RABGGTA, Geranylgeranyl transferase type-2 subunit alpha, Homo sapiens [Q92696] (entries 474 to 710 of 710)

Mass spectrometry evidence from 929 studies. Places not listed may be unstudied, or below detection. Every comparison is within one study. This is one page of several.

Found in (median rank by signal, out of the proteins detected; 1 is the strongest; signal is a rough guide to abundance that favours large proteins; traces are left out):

* skin fibroblasts [#2600 of 4500 (6 studies, 1100 to 3700)]
* WaGa cells (Homo sapiens with Merkel cell polyomavirus) [#2500 of 4200 (1 study)]
* vertebra [#2900 of 5700 (1 study)]
* U251 cells [#3200 of 6600 (2 studies, 2800 to 3600)]
* NCI-H838 cells [#2200 of 3100 (1 study)]
* HAP1 cells [#3300 of 7100 (9 studies, middle half 2700 to 3400)]
* Panc-1 cells [#3200 of 6600 (5 studies, 2000 to 4000)]
* DKFZ-BT40 cells [#2900 of 5600 (1 study)]
* Huh7 cells (Homo sapiens with Severe acute respiratory syndrome coronavirus 2) [#3400 of 7600 (1 study)]
* MIA PaCa-2 cells [#3200 of 6500 (6 studies, 1800 to 4400)]
* A549 cells (Homo sapiens with Influenza A virus) [#3700 of 8600 (3 studies, 2600 to 4700)]
* SK-MEL-239 cells [#2700 of 4700 (1 study)]
* Flp-In T-REx 293 cells [#3600 of 8300 (1 study)]
* NIH:OVCAR-3 cells [#2800 of 4900 (1 study)]
* colorectal tumor [#3100 of 6100 (3 studies, 2300 to 3300)]
* imBMEP-A cells [#2400 of 3500 (1 study)]
* honeycomb cyst airway [#2400 of 3500 (1 study)]
* CHME3 cells [#2500 of 3800 (1 study)]
* AMO-1 cells [#2900 of 5300 (1 study)]
* neural stem cells [#3700 of 8400 (2 studies, 3600 to 3700)]
* endometrium [#2500 of 4000 (1 study)]
* Mast97 cells [#3800 of 8700 (1 study)]
* BE(2)-C cells [#3500 of 7400 (1 study)]
* urothelial tumoroids [#2500 of 3800 (1 study)]
* iPSC-derived cardiac cells [#3400 of 6800 (1 study)]
* craniopharyngioma [#3000 of 5300 (1 study)]
* iPSC-derived myoblasts [#3100 of 5700 (1 study)]
* LP-1 cells [#3700 of 8100 (1 study)]
* MUTZ-3 cells [#2700 of 4200 (1 study)]
* PeTa cells [#2500 of 3700 (1 study)]
* NBL-S cells [#2600 of 3900 (1 study)]
* GP2d cells [#3300 of 6200 (1 study)]
* skin-derived mast cells [#2700 of 4100 (1 study)]
* vertebra bone marrow [#3100 of 5400 (1 study)]
* ML-2 cells [#3200 of 5800 (1 study)]
* kidney tubules [#2900 of 5000 (1 study)]
* thoracic aorta [#3400 of 6800 (1 study)]
* urinary bladder [#2800 of 4600 (1 study)]
* BeWo b30 cells [#2700 of 4000 (1 study)]
* MD55A3 cells [#3700 of 7700 (1 study)]
* A549 cells (Homo sapiens with Human adenovirus C serotype 5) [#3100 of 5600 (1 study)]
* H460 cells [#3400 of 6500 (1 study)]
* skull [#3000 of 5100 (1 study)]
* aortic valve [#2600 of 3800 (1 study)]
* SUM159PT cells [#3200 of 5600 (5 studies, 1800 to 3400)]
* Huh7 cells (Homo sapiens with SARS coronavirus) [#3400 of 6500 (1 study)]
* cultured adipocytes [#3300 of 6000 (1 study)]
* HEK293T cells (Homo sapiens with Severe acute respiratory syndrome coronavirus 2) [#3100 of 5200 (1 study)]
* Hep3B2.1-7 cells [#3500 of 6600 (1 study)]
* peripheral blood leukemia cells [#3200 of 5600 (1 study)]
* BLM cells [#3800 of 7700 (1 study)]
* gastric cancer cell lines [#3700 of 7500 (1 study)]
* VL-17A cells [#3400 of 6100 (1 study)]
* iPSC-derived cardioids [#2900 of 4600 (1 study)]
* SK-N-BE(2) cells (Homo sapiens with Human alphaherpesvirus 3) [#3200 of 5600 (1 study)]
* VCaP cells [#3500 of 6300 (2 studies, 3400 to 3500)]
* CD4+ CAR-T cells [#3100 of 5100 (1 study)]
* A431 cells [#3400 of 6200 (2 studies, 2700 to 4100)]
* patient-derived glioblastoma cells [#2800 of 4100 (1 study)]
* H9 embryonic stem cells [#3000 of 4600 (1 study)]
* MDA-MB-415 cells [#2800 of 4000 (1 study)]
* T-ALL cells [#3800 of 7500 (1 study)]
* Huh7 cells (Homo sapiens with MERS coronavirus) [#3600 of 6900 (1 study)]
* bladder cancer cell lines [#3100 of 4900 (1 study)]
* induced pluripotent stem cells [#3900 of 7900 (10 studies, middle half 2900 to 4700)]
* Huh7 xenograft tumor (Homo sapiens with Mus musculus) [#2900 of 4400 (1 study)]
* HCC1937 cells [#2800 of 4100 (1 study)]
* DU145 cells [#3500 of 6200 (2 studies, 3200 to 3900)]
* neutrophils [#3200 of 5000 (1 study)]
* PNT1A cells [#3300 of 5300 (1 study)]
* pelvis [#3400 of 5400 (1 study)]
* oral squamous cell carcinoma [#3100 of 4600 (1 study)]
* JJN-3 cells [#4300 of 8400 (1 study)]
* A-498 cells [#4000 of 7400 (1 study)]
* SK-N-SH cells (Homo sapiens with Severe acute respiratory syndrome coronavirus 2) [#3200 of 4600 (1 study)]
* cancer cell lines [#3900 of 6900 (2 studies, 3300 to 4500)]
* SU.86.86 cells [#4200 of 7900 (1 study)]
* renal proximal tubular epithelial cells (Homo sapiens with BK polyomavirus) [#4100 of 7500 (1 study)]
* MEG-01 cells [#4000 of 7300 (2 studies, 3400 to 4700)]
* Ewing sarcoma xenograft tumors (Homo sapiens with Mus musculus) [#3500 of 5600 (1 study)]
* HFFF-TERT fibroblasts (Homo sapiens with human cytomegalovirus) [#3600 of 5800 (1 study)]
* myotubes [#3300 of 4800 (1 study)]
* skin tumor [#3900 of 6500 (1 study)]
* neural progenitor cells [#4100 of 7300 (3 studies, 2900 to 4900)]
* SK-OV-3 cells [#3400 of 4900 (1 study)]
* iPSC-derived cardiomyocytes [#3900 of 6200 (3 studies, 3700 to 4300)]
* renal proximal tubular epithelial cells [#4300 of 7500 (1 study)]
* EBC-1 cells [#4100 of 7100 (1 study)]
* SNU-423 cells [#4100 of 6600 (1 study)]
* pelvis bone marrow [#3700 of 5500 (1 study)]
* low-grade serous ovarian carcinoma cell lines [#3800 of 5500 (1 study)]
* pericytes [#4200 of 6500 (1 study)]
* OV81.2 cells [#4500 of 7200 (1 study)]
* blastocyst [#4000 of 5800 (1 study)]
* fibroblasts (Homo sapiens with Human betaherpesvirus 5) [#4500 of 6900 (1 study)]
* SEM cells [#4900 of 8100 (1 study)]
* hESC-derived organoids [#4600 of 7200 (1 study)]
* TIG-3 cells [#4500 of 6700 (1 study)]
* pericytes (Homo sapiens with Human immunodeficiency virus 1 with Severe acute respiratory syndrome coronavirus 2) [#4500 of 6500 (1 study)]
* pericytes (Homo sapiens with Severe acute respiratory syndrome coronavirus 2) [#4500 of 6500 (1 study)]

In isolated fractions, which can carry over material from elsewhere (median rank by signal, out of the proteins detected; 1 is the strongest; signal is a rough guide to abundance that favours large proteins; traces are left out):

* bronchoalveolar lavage fluid, depleted of abundant proteins [#400 of 1700 (1 study)]
* HBEC34-KT cells, culture medium [#900 of 5000 (1 study)]
* HUVEC, culture medium [#800 of 3100 (1 study)]
* MDA-MB-231 cells, culture medium [#800 of 3000 (1 study)]
* angular gyrus, sarkosyl-insoluble fraction [#1300 of 7500 (1 study)]
* fibroblasts, cytosol (Homo sapiens with Murine respirovirus) [#1200 of 5900 (1 study)]
* fibroblasts, cytosol [#1200 of 6100 (1 study)]
* nasal epithelial cells, mucus [#1000 of 4000 (1 study)]
* cerebral cortex, synaptoneurosomes [#1200 of 5400 (1 study)]
* HEK293 cells, cytosol [#1000 of 3500 (1 study)]
* IMR-90 cells, insoluble fraction [#1500 of 7300 (1 study)]
* LS1034 cells, culture medium [#1300 of 5700 (1 study)]
* bronchial epithelial cells, mucus [#1100 of 4000 (1 study)]
* spinal cord, synaptoneurosomes [#1400 of 5500 (1 study)]
* Jurkat cells, extracellular vesicles [#1300 of 4600 (1 study)]
* HEK293F cells, cytoplasm [#1500 of 5700 (1 study)]
* engineered vascular tissue, ECM-enriched extract (guanidine) [#1900 of 7800 (1 study)]
* IMR-90 cells, soluble fraction [#2100 of 7100 (1 study)]
* engineered vascular tissue, soluble extract [#2300 of 8100 (1 study)]

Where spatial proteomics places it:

* cytosol [U2OS cells, NCI-H2009 cells, Flp-In 293 cells, HEK293 cells, SGBS preadipocytes, THP-1 cells, iNeurons, iPSC-CMs, CFBE41o- cells, A549 cells]

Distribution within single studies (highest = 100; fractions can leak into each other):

* SK-BR-3 cells 100, HCC1954 cells 76, LCC2 cells 70, HCC70 cells 66, down to BT-549 cells 37
* SUM185PE cells 100, MDA-MB-231 cells 65, MDA-MB-453 cells 58, HCC2157 cells 57, down to HCC1599 cells 42
* foreskin fibroblasts 100, embryoid bodies 51, induced pluripotent stem cells 50
* foreskin fibroblasts 100, embryoid bodies 66, embryonic stem cells 55
* foreskin fibroblasts 100, embryoid bodies 78, embryonic stem cells 56
* SD-1 cells 100, OCI-AML2 cells 98, OCI-AML5 cells 87, Mono-Mac-6 cells 87, down to U-937 cells 36
* SH-4 cells 100, G-361 cells 62, A375 cells 59, SK-MEL-1 cells 52, down to RPMI-7951 cells 31
* COG-LL-356h cells 100, CCRF-SB cells 93, TALL-104 cells 90, A3 cells 82, down to P12-ICHIKAWA cells 42
* COR-L24 cells 100, TT cells 78, SU.86.86 cells 18, KYSE-270 cells 2
* adipocytes 100, white adipose tissue 83, stromal vascular fraction 46
* HepG2 cells 100, Huh7 cells 63, SNU-182 cells 51, SNU-387 cells 44, down to HLE cells 33
* SK-MEL-2 cells 100, Jurkat cells 89, SK-MEL-147 cells 88, NCI-H2030 cells 87, down to K562 cells 34
* HPAC cells 100, Panc 10.05 cells 97, PANC-1 cells 77, AsPC-1 cells 68, down to MIA PaCa-2 cells 40
* HepG2 cells 100, Huh7 cells 63, PH5CM-LTb1 cells 61, PH5CH-LTm cells 53, down to HLE cells 33
* KURAMOCHI cells 100, CaOV3 cells 80, A2780 cells 72, JHOC-5 cells 65, down to SK-OV-3 cells 29
* fractions of neural stem cells: cytosol 100, whole 84, nucleus 26
* NOMO-1 cells 100, MOLM-16 cells 47, K562 cells 46
* MCF10A cells 100, MDA-MB-231 cells 46, BT-549 cells 5
* fractions of HEK293T cells: whole 100, microsomes 59, REEP5-positive ER membrane vesicles 45

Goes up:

* bleomycin (60 ug/mL, 72 h) vs DMSO control, in human A549 lung adenocarcinoma cells: 1.9x (n=5)
* adrenocortical tumour vs normal adrenal tissue, in adrenal gland tissue from children: 1.7x (n=32)
* SARS-CoV-2 infection (24 h) vs mock, in human Calu-3 cells: 1.5x (n=3)
* development group (neonates and infants) vs children and adults, in brain microvessels isolated from post-mortem human cortex: 5.4x (n=10)
* day 70 vs day 0 of differentiation, in human cerebral organoids derived from stem cells: 1.4x (n=4)
* day 120 vs day 0 of differentiation, in human cerebral organoids derived from stem cells: 1.5x (n=4)
* 48 h after BCR stimulation vs before stimulation, in primary chronic lymphocytic leukemia B cells from peripheral blood of patients, cultured ex vivo: 1.7x (n=6)
* 96 h after BCR stimulation vs before stimulation, in primary chronic lymphocytic leukemia B cells from peripheral blood of patients, cultured ex vivo: 1.9x (n=6)
* cortical organoids (IDMA medium) vs undifferentiated iPSCs, in 10-week cortical organoids differentiated from human induced pluripotent stem cells vs human induced pluripotent stem cells (UCLiOO017-A-1 line): 4x (n=3)
* cortical organoids (BrainPhys medium) vs undifferentiated iPSCs, in 10-week cortical organoids differentiated from human induced pluripotent stem cells vs human induced pluripotent stem cells (UCLiOO017-A-1 line): 4.1x (n=3)
* embryoid body differentiation vs undifferentiated stem cells, in embryoid bodies differentiated from human HS980 embryonic stem cells vs human HS980 embryonic stem cells: 1.4x (n=3)
* 10-fold excess cysteine vs complete medium (24 h), in human HEK293T cells: 1.7x (n=4)
* MG132 vs DMSO in cysteine-free medium, in human HEK293T cells: 1.6x (n=4)
* 14 days on 2D polystyrene vs day 0, in CD34-positive hematopoietic stem cells from mobilized peripheral blood of healthy donors, expanded in vitro: 1.7x (n=4)
* 14 days on 3D PDMS scaffolds vs day 0, in CD34-positive hematopoietic stem cells from mobilized peripheral blood of healthy donors, expanded in vitro: 1.7x (n=4)
* ionizing radiation-induced senescence vs proliferating cells, in human hTERT RPE-1 retinal pigment epithelial cells: 1.9x (n=4)
* Ngn2-induced neurons (18 days) vs hiPSCs, in human hiPSC-derived Ngn2-induced neurons vs human hiPSCs: 2.8x (n=2)
* day 2 vs day 0 of neuronal differentiation, in H9 human embryonic stem cells differentiating into induced neurons by NGN2 induction: 1.6x (n=2)
* day 4 vs day 0 of neuronal differentiation, in H9 human embryonic stem cells differentiating into induced neurons by NGN2 induction: 1.7x (n=2)
* day 6 vs day 0 of neuronal differentiation, in H9 human embryonic stem cells differentiating into induced neurons by NGN2 induction: 1.7x (n=2)
* day 8 vs day 0 of neuronal differentiation, in H9 human embryonic stem cells differentiating into induced neurons by NGN2 induction: 1.8x (n=2); this study has 2 more such comparisons
* day 7 of neuronal induction vs undifferentiated iPSCs, in human iPSC-derived cells carrying doxycycline-inducible NGN2, cultured feeder-free: 2.3x (n=3)
* day 14 of neuronal induction vs undifferentiated iPSCs, in human iPSC-derived cells carrying doxycycline-inducible NGN2, cultured feeder-free: 2x (n=3)
* lesional vs non-lesional skin of psoriasis patients, in laser-microdissected inner epidermis (excluding stratum corneum) of human skin biopsies: 1.5x (n=8)
* iPSC-derived endothelial cells (day 21) vs undifferentiated iPSCs, in human iPSC-derived endothelial cells vs human induced pluripotent stem cells: 3.8x (n=3)
* day 17 of differentiation vs day 0, in human induced pluripotent stem cells differentiated into keratinocytes in culture: 1.9x (n=5)
* day 7 of neuronal differentiation vs undifferentiated iPSCs, in human KOLF2.1J iPSCs differentiated into neurons in culture: 2.1x (n=5)
* day 10 of neuronal differentiation vs undifferentiated iPSCs, in human KOLF2.1J iPSCs differentiated into neurons in culture: 2.8x (n=5)
* day 14 of neuronal differentiation vs undifferentiated iPSCs, in human KOLF2.1J iPSCs differentiated into neurons in culture: 3.2x (n=5)
* day 21 of neuronal differentiation vs undifferentiated iPSCs, in human KOLF2.1J iPSCs differentiated into neurons in culture: 3.6x (n=5)
* day 28 of neuronal differentiation vs undifferentiated iPSCs, in human KOLF2.1J iPSCs differentiated into neurons in culture: 3.7x (n=5)
* ATP6V1E1 knockdown vs non-targeting control, in lysosomes isolated by Lyso-IP from human K562 CRISPRi cells (total lysosomal extract): 2.1x (n=3)
* differentiation day 4 (96 h) vs proliferating myoblasts (day -1), in immortalized human KM155C25 skeletal muscle satellite cells: 1.3x (n=3)
* day 15 of differentiation vs day 0, wild type, in human LUHMES cells differentiated towards neurons in culture: 1.8x (n=3)
* M1 macrophages vs monocytes, in monocyte-derived myeloid cells from healthy human blood donors vs monocytes from healthy human blood donors: 3.9x (n=3)
* M2 macrophages vs monocytes, in monocyte-derived myeloid cells from healthy human blood donors vs monocytes from healthy human blood donors: 3.7x (n=3)
* STARD7 shRNA knockdown vs control shRNA, in human MCF7 breast cancer cells: 1.7x (n=3)
* palbociclib (7 days) vs DMSO, in serum-containing medium, in human MDA-MB-231 breast cancer cells: 1.5x (n=2)
* palbociclib (7 days) vs DMSO, serum-free medium for the last 24 h, in human MDA-MB-231 breast cancer cells: 1.5x (n=3)
* IGF1 supplementation vs none, day 10 of differentiation, in primary human myotubes differentiated in culture from skeletal muscle myoblasts in serum-free medium: 1.5x (n=4)
* day 10 vs day 1 of differentiation, without IGF1, in primary human myotubes differentiated in culture from skeletal muscle myoblasts in serum-free medium: 1.8x (n=4)
* day 10 vs day 1 of differentiation, with IGF1, in primary human myotubes differentiated in culture from skeletal muscle myoblasts in serum-free medium: 3.2x (n=4)
* day 59 duct-like organoids vs day 13 pancreatic progenitors, in pancreatic cells differentiated in vitro from human embryonic stem cell line HUES8: 1.4x (n=3)
* ZNF217 knockout vs wild type, in human RC-K8 lymphoma cell clones: 1.3x (n=4)
* day 18 vs day 0 of neuronal induction, 2D culture, in human ReNcell neural stem cells differentiated into neurons: 1.3x (n=2)
* CTCF degradation by IAA (48 h) vs untreated, in human SEM B-cell acute lymphoblastic leukemia cells carrying an auxin-inducible degron on CTCF: 1.4x (n=3)

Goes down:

* RTCB knockout vs non-targeting control, both pre-treated with interferon alpha, in human A549 lung adenocarcinoma cells pre-treated with interferon alpha: quantified only in NTC control (n=4)
* BT-549 triple-negative breast cancer cells vs non-tumorigenic MCF-10A cells, in human BT-549 breast cancer cells vs human MCF-10A breast epithelial cells: 16x (n=9)
* 17-AAG vs DMSO, in CHIP knockout cells, in human cultured cell line: 2.2x (n=3)
* Barrett's esophagus vs normal esophagus, in esophageal biopsies from humans: 4.4x (n=5)
* Alzheimer's disease (Braak 4-6) vs non-demented controls (Braak 0-3), in frontal cortex tissue homogenates from human donors: 1.6x (n=30)
* cerebral amyloid angiopathy vs non-demented controls (Braak 0-3), in frontal cortex tissue homogenates from human donors: 1.9x (n=5)
* serum-free substitute vs fetal bovine serum at seeding, 2 weeks culture, in 3D spheroids of primary human hepatocytes: quantified only in FBS week 2 (n=4)
* iPSC 201B7 vs parental dermal fibroblasts, in human induced pluripotent stem cells 201B7 vs human dermal fibroblasts HDF1388 in culture: 2.7x (n=3)
* JC polyomavirus infection (day 14) vs mock infection, in small extracellular vesicles from the supernatant of human iPSC-derived astrocytes: 1.6x (n=4)
* day 7 of differentiation vs day 0 iPSCs, in human Ff-I01 iPSCs differentiated into hepatocyte-like cells in 2D culture: 1.5x (n=3)
* day 11 of differentiation vs day 0 iPSCs, in human Ff-I01 iPSCs differentiated into hepatocyte-like cells in 2D culture: 1.6x (n=3)
* day 13 of differentiation vs day 0 iPSCs, in human Ff-I01 iPSCs differentiated into hepatocyte-like cells in 2D culture: 1.5x (n=3)
* day 17 of differentiation vs day 0 iPSCs, in human Ff-I01 iPSCs differentiated into hepatocyte-like cells in 2D culture: 1.8x (n=2)
* hepatocellular carcinoma tumor vs adjacent non-tumorous liver, in immune cell-depleted cell pellets (tumor, hepatocyte and stromal cells) from liver tissue of patients with hepatocellular carcinoma: 2.4x (n=29)
* LNCaP prostate cancer cells vs benign RWPE-1 cells, both in MEM, in human LNCaP prostate cancer cells vs human RWPE-1 benign prostate epithelial cells: 1.7x (n=3)
* MDA-MB-231 triple-negative breast cancer cells vs non-tumorigenic MCF-10A cells, in human MDA-MB-231 breast cancer cells vs human MCF-10A breast epithelial cells: 1.9x (n=9)
* 5 uM brequinar (24 h) vs DMSO, in human PaTu-8902 pancreatic cancer cells: 1.4x (n=3)
* 500 nM brequinar (7 days) vs DMSO, in human PaTu-8902 pancreatic cancer cells: 1.4x (n=3)
* 5 uM brequinar (7 days) vs DMSO, in human PaTu-8902 pancreatic cancer cells: 1.5x (n=3)
* long-term zinc treatment vs untreated, in human PC-3 prostate cancer cells: 1.8x (n=3)
* PC3 prostate cancer cells vs benign RWPE-1 cells, both in MEM, in human PC3 prostate cancer cells vs human RWPE-1 benign prostate epithelial cells: 1.6x (n=3)
* retinoic acid (7 days) vs vehicle, in human SH-SY5Y neuroblastoma cells: quantified only in vehicle 7 d (n=3)
* differentiated vs undifferentiated, wild type, in human SH-SY5Y neuroblastoma cells: 1.6x (n=3)
* retinoic acid in 10% FBS for 6 days vs undifferentiated, in human SH-SY5Y neuroblastoma cells: 1.5x (n=3)
* TBXT-inhibiting DARPin D4 vs control DARPin E3_5, both with non-targeting sgRNA, in human UM-Chor1 chordoma cells expressing Cas9: 2.1x (n=3)
* TBXT-inhibiting DARPin D4 vs control DARPin E3_5, both with IGFBP3 knockout, in human UM-Chor1 chordoma cells expressing Cas9: 1.7x (n=3)
* TA shRNA knockdown vs wild type (10 days), in human WaGa Merkel cell carcinoma cells: 1.7x (n=3)

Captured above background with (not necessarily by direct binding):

* APEX2-ULK1 vs APEX2 alone, both with non-targeting siRNA, in APEX2 proximity-labelling streptavidin pull-downs from human HEK293 Flp-In T-REx cells: quantified only in APEX2-ULK1, control siRNA (n=3)
* FLAG-GAPDH pull-down vs FLAG-GFP alone, both with conjugation-defective ISG15-AA, in anti-FLAG pull-downs from human HEK293T cells co-expressing the ISG15 conjugation enzymes E1, E2 and E3: quantified only in GAPDH, ISG15-AA (n=3)
* HSP27 immunoprecipitation vs beads-only control, in anti-HSP27 immunoprecipitations from human LNCaP prostate cancer cells: 4.3x (n=3)
* Flag-UBL3 pull-down vs Flag empty vector, in anti-FLAG pull-downs from human MDA-MB-231 cells: quantified only in Flag-UBL3 (n=3)
* Flag-UBL3 pull-down vs Flag-UBL3 C113/114A mutant pull-down, in anti-FLAG pull-downs from human MDA-MB-231 cells: 47x (n=3)
* APEX2-ULK1 wild type vs APEX2 alone, both tethered to mitochondria, in APEX2 proximity-labelling streptavidin pull-downs from human U2OS Flp-In T-REx cells expressing mitochondria-anchored FRB-FIS1: quantified only in ULK1 wild-type (n=3)

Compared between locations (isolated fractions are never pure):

* primary adipocytes vs stromal vascular fraction, in Homo sapiens: 2.1x higher (n=7)
* immune-enriched vs tumor-enriched cellular neighborhood, in archival FFPE triple-negative breast cancer tissue, laser-microdissected cellular neighborhoods: 1.6x higher (n=4)
* nucleus vs cytosol, resting cells, in Homo sapiens CD4+ T cells: 4.7x lower (n=3)
* membrane/organelle fraction vs cytosol, resting cells, in Homo sapiens CD4+ T cells: 3.9x lower (n=3)
* isolated cerebral vessels vs bulk cortical tissue, in cortical brain tissue of healthy adult humans: 2x lower (n=4)
* fibroblasts vs iPSCs, in Homo sapiens: 2x higher (n=3)
* foreskin fibroblasts vs H9 embryonic stem cells, in Homo sapiens: 1.8x higher (n=3)
* foreskin fibroblasts vs HS980 embryonic stem cells, in Homo sapiens: 1.8x higher (n=3)
* nuclear fraction vs cytoplasmic fraction, in Homo sapiens HEK293F cells: quantified only in cytoplasm input (n=4)
* microsomes vs cell lysate, in human HEK293T cells expressing cleavable epitope-tagged REEP5: 1.8x lower (n=3)
* HepG2 cells vs PH5CH hepatocytes, in Homo sapiens: 2.6x higher (n=3)
* HUVECs vs iPSCs, in Homo sapiens: 5.1x higher (n=3)
* neurites vs somata, wild-type ZNF804A, in Homo sapiens iPSC-derived cortical neurons: 2.1x higher (n=5)
* KURAMOCHI vs OVSAHO cells, in Homo sapiens: 1.7x higher (n=6)
* KURAMOCHI vs NIHOVCAR3 cells, in Homo sapiens: 2.1x higher (n=6)
* nucleus vs whole cell input, in human neural stem cells: 2.9x lower (n=4)
* nucleus vs cytosol, in human neural stem cells: 3.6x lower (n=4)
* whole adipose tissue vs stromal vascular fraction, in Homo sapiens: 1.8x higher (n=7)

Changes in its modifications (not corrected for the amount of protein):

* S10 phosphorylation (Q92696): Prostetin (250 nM, 1 h) vs DMSO, both stimulated with bFGF, in human D425 medulloblastoma cells: 1.4x lower (n=3)